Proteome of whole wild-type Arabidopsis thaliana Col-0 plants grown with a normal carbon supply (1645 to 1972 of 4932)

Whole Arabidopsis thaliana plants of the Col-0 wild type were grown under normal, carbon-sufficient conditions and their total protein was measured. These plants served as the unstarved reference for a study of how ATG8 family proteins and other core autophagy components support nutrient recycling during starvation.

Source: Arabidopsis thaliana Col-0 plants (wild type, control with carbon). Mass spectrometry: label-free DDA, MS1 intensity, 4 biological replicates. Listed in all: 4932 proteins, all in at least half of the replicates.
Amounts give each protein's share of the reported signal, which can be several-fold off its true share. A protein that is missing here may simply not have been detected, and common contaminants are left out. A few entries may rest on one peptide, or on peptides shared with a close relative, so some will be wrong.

gene,description,abundance (ppm)
AT5G66860.1,,55
IPS3,Probable inositol 3-phosphate synthase isozyme 3,55
At3g07230,Wound-induced basic protein,55
UCR1-2,"Cytochrome b-c1 complex subunit Rieske-2, mitochondrial",55
UGT72B1,UDP-glycosyltransferase 72B1,55
ABCG20,ABC transporter G family member 20,54
FLA13,Fasciclin-like arabinogalactan protein 13,54
AT4G16450.1,,54
GATA,"Glutamyl-tRNA(Gln) amidotransferase subunit A, chloroplastic/mitochondrial",54
CAD1,Probable cinnamyl alcohol dehydrogenase 1,54
At2g30930,Expressed protein,54
LHCB3,"Chlorophyll a-b binding protein 3, chloroplastic",54
At2g44310,(thale cress) hypothetical protein,54
rpl22,Large ribosomal subunit protein uL22c,54
CYP83B1,Cytochrome P450 83B1,54
At2g22400,Uncharacterized protein At2g22400,54
PMD2,Peroxisomal and mitochondrial division factor 2,54
HSP90-1,Heat shock protein 90-1,53
RPS13B,Small ribosomal subunit protein uS15y,53
At2g20690,Riboflavin synthase,53
AMY3,"Alpha-amylase 3, chloroplastic",53
HSP90-4,Heat shock protein 90-4,53
BAM1,"Beta-amylase 1, chloroplastic",53
GSTU27,Glutathione S-transferase U27,53
EIF4G,Eukaryotic translation initiation factor 4G,53
At1g50920,Nucleolar GTP-binding protein 1,53
At3g03320,ASCH domain-containing protein,53
At3g11930,UspA domain-containing protein,53
PTP1,Protein-tyrosine-phosphatase PTP1,53
DRP3A,Dynamin-related protein 3A,53
FAH,Fumarylacetoacetase,53
RNC1,"Ribonuclease III domain-containing protein RNC1, chloroplastic",53
At1g70570,Anthranilate phosphoribosyltransferase,53
psbE,Cytochrome b559 subunit alpha,52
At1g17220,"Translation initiation factor IF-2, chloroplastic",52
PPC3-1.2,Probable protein phosphatase 2C 20,52
PCS1,Glutathione gamma-glutamylcysteinyltransferase 1,52
PDX11,Pyridoxal 5'-phosphate synthase subunit PDX1.1,52
FAD-OXR,Berberine bridge enzyme-like 22,52
At2g21385,unknown protein.,52
At3g56130,"biotin/lipoyl attachment domain containing 1, BCCP-Like Protein 3",52
At2g47380,Probable cytochrome c oxidase subunit 5C-1,52
LHCB2.4,"Chlorophyll a-b binding protein 2.4, chloroplastic",51
PIP2-2,Aquaporin PIP2-2,51
SOT17,Cytosolic sulfotransferase 17,51
At5g01650,MIF/D-DT-like 2,51
GPX8,Probable glutathione peroxidase 8,51
AAE7,"Acetate/butyrate--CoA ligase AAE7, peroxisomal",51
At1g66680,AR401,51
At1g31730,AP-4 complex subunit epsilon,51
At3g13160,Small ribosomal subunit protein mS79 (rPPR3b),51
At2g01070,Lung seven transmembrane receptor family protein,51
At1g28350,"Tyrosine--tRNA ligase 2, cytoplasmic",51
RCCR,"Red chlorophyll catabolite reductase, chloroplastic",51
GGAT2,Glutamate--glyoxylate aminotransferase 2,50
RH22,DEAD-box ATP-dependent RNA helicase 22,50
CURT1A,"Protein CURVATURE THYLAKOID 1A, chloroplastic",50
At5g54750,Trafficking protein particle complex subunit,50
VIPP1,"Membrane-associated protein VIPP1, chloroplastic",50
PFP-BETA2,Pyrophosphate--fructose 6-phosphate 1-phosphotransferase subunit beta 2,50
CYSD2,Bifunctional L-3-cyanoalanine synthase/cysteine synthase D2,50
At5g47890,NADH dehydrogenase [ubiquinone] 1 alpha subcomplex subunit 2,50
FPGS1,Folylpolyglutamate synthase,50
SRK2D,Serine/threonine-protein kinase SRK2D,50
RER4,"Protein RETICULATA-RELATED 4, chloroplastic",50
At3g02880,Probable inactive receptor kinase At3g02880,50
MTK,Methylthioribose kinase,50
At1g23100,Protein groES,50
At3g21140,Pyridoxamine 5'-phosphate oxidase family protein,50
GDPDL1,Glycerophosphodiester phosphodiesterase GDPDL1,50
LSM2,Sm-like protein LSM2,49
At2g44360,Ecotropic viral integration site protein,49
CSN1,COP9 signalosome complex subunit 1,49
NFD3,Small ribosomal subunit protein uS11m,49
At3g45630,Uncharacterized protein,49
RPL34,Large ribosomal subunit protein bL34c,49
PRMT11,Protein arginine N-methyltransferase 1.1,49
rps12-A,Small ribosomal subunit protein uS12cz/uS12cy,49
ELF5A-3,Eukaryotic translation initiation factor 5A-3,49
HPD,4-hydroxyphenylpyruvate dioxygenase,48
BSL1,Serine/threonine-protein phosphatase BSL1,48
PPD5,"PsbP domain-containing protein 5, chloroplastic",48
OPR3,12-oxophytodienoate reductase 3,48
RPL34A,Large ribosomal subunit protein eL34z,48
At5g27410,Branched-chain-amino-acid aminotransferase-like protein 2,48
PSBS,"Photosystem II 22 kDa protein, chloroplastic",48
At4g33640,Costars family protein At4g33640,48
AGAL3,Alpha-galactosidase 3,48
CYP19-4,Peptidyl-prolyl cis-trans isomerase CYP19-4,48
PETE,"Plastocyanin minor isoform, chloroplastic",48
GLTP1,Glycolipid transfer protein 1,48
AGD5,ADP-ribosylation factor GTPase-activating protein AGD5,48
At2g44920,"Thylakoid lumenal 15 kDa protein 1, chloroplastic",48
At2g46540,At2g46540/F11C10.23,48
AT1G20220.1,,48
RPL13AD,Large ribosomal subunit protein uL13w,48
ECT2,YTH domain-containing protein ECT2,48
At4g08520,Coatomer subunit zeta-3,48
CSN2,COP9 signalosome complex subunit 2,48
BRO1,Vacuolar-sorting protein BRO1,47
RPN13,26S proteasome regulatory subunit RPN13,47
RGTA1,Geranylgeranyl transferase type-2 subunit alpha 1,47
CYSD1,Bifunctional L-3-cyanoalanine synthase/cysteine synthase D1,47
ATHX,"Thioredoxin X, chloroplastic",47
Mge2,"GrpE protein homolog 2, mitochondrial",47
CSE,Caffeoylshikimate esterase,47
CIB22,NADH dehydrogenase [ubiquinone] 1 beta subcomplex subunit 9,47
HIRD11,Dehydrin HIRD11,47
At1g77550,At1g77550,47
At1g07040,"2-oxoadipate dioxygenase/decarboxylase, chloroplastic",47
At1g70190,F20P5.9 protein,47
MES3,Methylesterase 3,47
At3g51140,DnaJ (DUF3353),47
SNF4,Sucrose nonfermenting 4-like protein,47
GSTT1,Glutathione S-transferase T1,47
PSAG,"Photosystem I reaction center subunit V, chloroplastic",46
At1g23180,ARM repeat superfamily protein,46
PRFB1,"Peptide chain release factor PrfB1, chloroplastic",46
At4g13720,Inosine triphosphate pyrophosphatase,46
psbH,Photosystem II reaction center protein H,46
DEGP7,Protease Do-like 7,46
At1g43560,"Thioredoxin Y2, chloroplastic",46
RHD3,Protein ROOT HAIR DEFECTIVE 3,46
At1g07080,At1g07080/F10K1_15,46
ILL4,IAA-amino acid hydrolase ILR1-like 4,46
At5g11560,ER membrane protein complex subunit 1,46
VHA-B2,V-type proton ATPase subunit B2,46
SEC23B,Protein transport protein SEC23 B,46
At1g09150,(thale cress) hypothetical protein,46
rpoA,DNA-directed RNA polymerase subunit alpha,46
SPPA,"Serine protease SPPA, chloroplastic",46
AT1G71920.6,HISTIDINE BIOSYNTHESIS 6B,45
PCMP-H33,"Pentatricopeptide repeat-containing protein At2g29760, chloroplastic",45
PAP6,"Plastid-lipid-associated protein 6, chloroplastic",45
AT1G20225.1,,45
PSAE2,"Photosystem I reaction center subunit IV B, chloroplastic",45
RPL12B,Large ribosomal subunit protein uL11y,45
At3g46280,Uncharacterized protein At3g46280,45
At5g20400,(thale cress) hypothetical protein,45
UCRY,"Cytochrome b-c1 complex subunit 10, mitochondrial",45
BAM3,"Beta-amylase 3, chloroplastic",45
RUB1,Ubiquitin-NEDD8-like protein RUB1,45
BGLU42,Beta-glucosidase 42,45
XDH1,Xanthine dehydrogenase 1,45
ISU1,Iron-sulfur cluster assembly protein 1,45
CYP28,"Peptidyl-prolyl cis-trans isomerase CYP28, chloroplastic",45
PFD5,Prefoldin subunit 5,45
At5g47840,"Adenylate kinase 2, chloroplastic",44
SG1,"protein SLOW GREEN 1, chloroplastic",44
IDH6,"Isocitrate dehydrogenase [NAD] catalytic subunit 6, mitochondrial",44
UVR8,Ultraviolet-B receptor UVR8,44
RPL5B,Large ribosomal subunit protein uL18y,44
At2g33255,Haloacid dehalogenase-like hydrolase domain-containing protein At2g33255,44
AT3G44100.1,,44
At1g23130,At1g23130/T26J12_10,44
CLPP2,"ATP-dependent Clp protease proteolytic subunit 2, mitochondrial",44
ISA3,"Isoamylase 3, chloroplastic",44
PUB1,Probable ubiquitin conjugation factor E4,44
CYTB5-D,Cytochrome B5 isoform D,44
At3g01130,ATP synthase E chain,44
VPS32.2,Vacuolar protein sorting-associated protein 32 homolog 2,44
GSTU8,Glutathione S-transferase U8,44
LGALDH,L-galactose dehydrogenase,43
PBD1,Proteasome subunit beta type-2-A,43
At3g11780,MD-2-related lipid recognition domain-containing protein / ML domain-containing protein,43
BGLU26,"Beta-glucosidase 26, peroxisomal",43
At2g28720,Histone H2B.3,43
TIM9,Mitochondrial import inner membrane translocase subunit TIM9,43
IDH2,"Isocitrate dehydrogenase [NAD] regulatory subunit 2, mitochondrial",43
MT-CYB,Cytochrome b,43
At1g07830,Large ribosomal subunit protein uL29m,43
At3g15980,Coatomer subunit beta'-3,43
SAD2,Importin beta-like SAD2,43
At4g22690,"cytochrome P450, family 706, subfamily A, polypeptide 1",43
UGT71B7,UDP-glycosyltransferase 71B7,43
AHASS2,"Acetolactate synthase small subunit 2, chloroplastic",43
PIP1-1,Aquaporin PIP1-1,42
At1g73180,Eukaryotic translation initiation factor 2A,42
SOQ1,"Protein SUPPRESSOR OF QUENCHING 1, chloroplastic",42
CPN10-1,"10 kDa chaperonin 1, chloroplastic",42
QCR9,"Cytochrome b-c1 complex subunit 9, mitochondrial",42
FDC1,"Ferredoxin C 1, chloroplastic",42
CDKA-1,Cyclin-dependent kinase A-1,42
At2g31060,EMBRYO DEFECTIVE 2785,42
GASA1,Gibberellin-regulated protein 1,42
At3g59040,Pentatricopeptide repeat-containing protein At3g59040,42
MFP2,Peroxisomal fatty acid beta-oxidation multifunctional protein MFP2,42
UGE3,Bifunctional UDP-glucose 4-epimerase and UDP-xylose 4-epimerase 3,42
At5g39590,oxidation resistance 5,42
I-2,Protein phosphatase inhibitor 2,42
At2g14880,DM2 domain-containing protein,41
At4g17560,Large ribosomal subunit protein bL19cz,41
SPR1,Protein SPIRAL1,41
At1g77710,Ubiquitin-fold modifier 1,41
At5g11810,Uncharacterized protein,41
At4g12130,"Putative transferase At4g12130, mitochondrial",41
At1g60070,AP-1 complex subunit gamma-2,41
SKL2,"Probable inactive shikimate kinase like 2, chloroplastic",41
At4g09520,Uncharacterized protein AT4g09520,41
SDR1,(+)-neomenthol dehydrogenase,41
VPS26A,Vacuolar protein sorting-associated protein 26A,41
rpl33,Large ribosomal subunit protein bL33c,41
At3g44330,Nicalin,41
APR2,"5'-adenylylsulfate reductase 2, chloroplastic",41
AMI1,Amidase 1,41
At4g29480,(thale cress) hypothetical protein,41
FAP3,"Fatty-acid-binding protein 3, chloroplastic",41
NUP50A,Nuclear pore complex protein NUP50A,41
At1g21670,(thale cress) hypothetical protein,41
At4g03470,Ankyrin repeat family protein,41
OVA7,"Serine--tRNA ligase, chloroplastic/mitochondrial",41
RFS5,Probable galactinol--sucrose galactosyltransferase 5,41
SMT2,24-methylenesterol C-methyltransferase 2,41
COX5B-1,"Cytochrome c oxidase subunit 5b-1, mitochondrial",41
At2g25310,ER membrane protein complex subunit-like protein (DUF2012),41
At1g02080,Uncharacterized protein At1g02080,40
EIF4B3,Eukaryotic translation initiation factor 4B3,40
EMB514,Protein EMBRYO DEFECTIVE 514,40
CHI1,Chalcone--flavanone isomerase 1,40
4CLL9,4-coumarate--CoA ligase-like 9,40
THA1,Low-specificity L-threonine aldolase 1,40
RBSK,Ribokinase,40
PRXIID,Peroxiredoxin-2D,40
At5g11340,N-terminal acetyltransferase 50,40
PUR7,"Phosphoribosylaminoimidazole-succinocarboxamide synthase, chloroplastic",40
OVA1,"Methionine--tRNA ligase, chloroplastic/mitochondrial",40
AT5G14030.1,,40
MSBP2,Membrane steroid-binding protein 2,40
AAO1,Indole-3-acetaldehyde oxidase,40
ACBP4,Acyl-CoA-binding domain-containing protein 4,40
MAGO,Protein mago nashi homolog,40
PRMT10,Protein arginine N-methyltransferase PRMT10,40
APA2,Aspartic proteinase A2,40
4CL1,4-coumarate--CoA ligase 1,39
AT5G43960.1,,39
EXA1,Protein ESSENTIAL FOR POTEXVIRUS ACCUMULATION 1,39
UGT74D1,UDP-glycosyltransferase 74D1,39
BCAT5,"Branched-chain-amino-acid aminotransferase 5, chloroplastic",39
ADK,"Adenylate kinase 1, chloroplastic",39
At5g15810,tRNA (guanine(26)-N(2))-dimethyltransferase 1,39
PAP8,"Probable plastid-lipid-associated protein 8, chloroplastic",39
GH3.15,Indole-3-acetic acid-amido synthetase GH3.15,39
At1g63290,Ribulose-phosphate 3-epimerase,39
BOU,Mitochondrial carnitine/acylcarnitine carrier-like protein,39
SUMO2,Small ubiquitin-related modifier 2,39
At2g03420,Uncharacterized protein At2g03420,39
OEP161,"Outer envelope pore protein 16-1, chloroplastic",39
CSP1,Cold shock protein 1,39
MPC4,Mitochondrial pyruvate carrier 4,39
LAP3,"Leucine aminopeptidase 3, chloroplastic",39
TS2,"Threonine synthase 2, chloroplastic",38
CBSX2,"CBS domain-containing protein CBSX2, chloroplastic",38
SCPL26,Serine carboxypeptidase-like 26,38
KCS19,3-ketoacyl-CoA synthase 19,38
At5g51830,Probable fructokinase-7,38
CYP74A,"Allene oxide synthase, chloroplastic",38
RTNLB1,Reticulon-like protein B1,38
CSD1,Superoxide dismutase [Cu-Zn] 1,38
At4g10100,Molybdopterin synthase sulfur carrier subunit,38
PIRL9,Plant intracellular Ras-group-related LRR protein 9,38
CS26,"S-sulfo-L-cysteine synthase (O-acetyl-L-serine-dependent), chloroplastic",38
PAE2,Proteasome subunit alpha type-5-B,38
CSN7,COP9 signalosome complex subunit 7,38
PP2AB1,Serine/threonine protein phosphatase 2A 55 kDa regulatory subunit B alpha isoform,38
XTH6,Probable xyloglucan endotransglucosylase/hydrolase protein 6,38
AT3G61990.1,O-MTase family 3 protein,38
RFS2,Probable galactinol--sucrose galactosyltransferase 2,38
WPP2,WPP domain-containing protein 2,38
CBSX1,"CBS domain-containing protein CBSX1, chloroplastic",38
At1g05350,Ubiquitin-like modifier-activating enzyme 5,37
At2g35810,Ureidoglycolate hydrolase,37
HISN2,"Histidine biosynthesis bifunctional protein hisIE, chloroplastic",37
PAD1,Proteasome subunit alpha type-7-A,37
PRR2,Pinoresinol reductase 2,37
CYP37,"Peptidyl-prolyl cis-trans isomerase CYP37, chloroplastic",37
AIR12,Auxin-induced in root cultures protein 12,37
CSN5A,COP9 signalosome complex subunit 5a,37
At5g44730,(thale cress) hypothetical protein,37
CLO,110 kDa U5 small nuclear ribonucleoprotein component CLO,37
At2g33590,CCR(Cinnamoyl coA:NADP oxidoreductase)-like 1,37
At1g29670,GDSL esterase/lipase At1g29670,37
NUCL1,Nucleolin 1,37
At1g28680,COUMARIN SYNTHASE,37
YKT61,VAMP-like protein YKT61,37
MTACP2,"Acyl carrier protein 2, mitochondrial",37
DRP1C,Phragmoplastin DRP1C,37
NPF8.1,Protein NRT1/ PTR FAMILY 8.1,37
RPS31,Small ribosomal subunit protein bTHXc,37
RABH1B,Ras-related protein RABH1b,37
At2g21160,Translocon-associated protein subunit alpha,36
At4g33720,Pathogenesis-related protein 1,36
MIRO1,Mitochondrial Rho GTPase 1,36
At5g10830,(thale cress) hypothetical protein,36
RH6,DEAD-box ATP-dependent RNA helicase 6,36
ATTI4,Defensin-like protein 196,36
G6PD1,"Glucose-6-phosphate 1-dehydrogenase 1, chloroplastic",36
ADF4,Actin-depolymerizing factor 4,36
NAP1;3,Nucleosome assembly protein 1;3,36
ENO3,Cytosolic enolase 3,36
GET3A,ATPase GET3A,36
PCMP-H28,Pentatricopeptide repeat-containing protein At4g21065,36
At3g47560,Alpha/beta-Hydrolases superfamily protein,36
GPP2,(DL)-glycerol-3-phosphatase 2,36
UKL4,Uridine kinase-like protein 4,36
FTSH2,"ATP-dependent zinc metalloprotease FTSH 2, chloroplastic",36
At1g79990,Coatomer subunit beta'-1,36
GSTU16,Glutathione S-transferase U16,36
THIC,"Phosphomethylpyrimidine synthase, chloroplastic",36
RBP47A,Polyadenylate-binding protein RBP47A,35
At5g06110,"ZUOTIN-RELATED FACTOR 1b, gonidialess A/Zuotin related factor A2, gonidialess A/Zuotin related factor A1",35
At1g10590,At1g10590/F20B24_1,35
MIC60,"MICOS complex subunit MIC60, mitochondrial",35
At5g14680,Adenine nucleotide alpha hydrolases-like superfamily protein,35
At4g29690,At4g29690,35
At5g18400,Anamorsin homolog,35
At5g27450,Mevalonate kinase,35
GSTL2,"Glutathione S-transferase L2, chloroplastic",35
GC6,Golgin candidate 6,35
CCR4-1,Carbon catabolite repressor protein 4 homolog 1,35
ALPHAC-AD,AP-2 complex subunit alpha-2,35
TGG5,Myrosinase 5,35
CBR1,NADH--cytochrome b5 reductase 1,35
PDF1A,"Peptide deformylase 1A, chloroplastic/mitochondrial",35
At4g37550,Acetamidase/Formamidase family protein,35
At1g65820,"Glutathione S-transferase 3, mitochondrial",35
WEB1,Protein WEAK CHLOROPLAST MOVEMENT UNDER BLUE LIGHT 1,35
PPI1,Proton pump-interactor 1,35
THA2,Probable low-specificity L-threonine aldolase 2,35